Title: CHLRE_12g511900v5 (Ribulose-phosphate 3-epimerase) in Chlamydomonas reinhardtii

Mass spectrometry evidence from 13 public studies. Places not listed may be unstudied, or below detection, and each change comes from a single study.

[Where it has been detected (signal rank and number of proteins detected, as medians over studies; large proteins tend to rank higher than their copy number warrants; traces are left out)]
cultured cells | #250 of 2600 (11 studies, middle half 170 to 310)

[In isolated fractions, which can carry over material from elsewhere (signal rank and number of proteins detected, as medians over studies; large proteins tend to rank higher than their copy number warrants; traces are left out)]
cilia | #180 of 1100 (1 study)

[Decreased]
very low CO2 (24 h) vs high CO2, in wild type [Chlamydomonas reinhardtii CC-4349 cells grown photoautotrophically]: 1.8-fold (n=6)

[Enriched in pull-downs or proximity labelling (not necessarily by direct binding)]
uL5c-HA pull-down vs untagged control, both at 25 °C [anti-HA pull-downs of plastid ribosomes (uL5c-HA) from Chlamydomonas reinhardtii CC-1690 cells vs anti-HA pull-downs from Chlamydomonas reinhardtii CC-1690 cells without HA-tagged protein]: 8.6-fold (n=3)
uL5c-HA pull-down vs untagged control, both after 15 min at 40 °C [anti-HA pull-downs of plastid ribosomes (uL5c-HA) from Chlamydomonas reinhardtii CC-1690 cells vs anti-HA pull-downs from Chlamydomonas reinhardtii CC-1690 cells without HA-tagged protein]: 10-fold (n=3)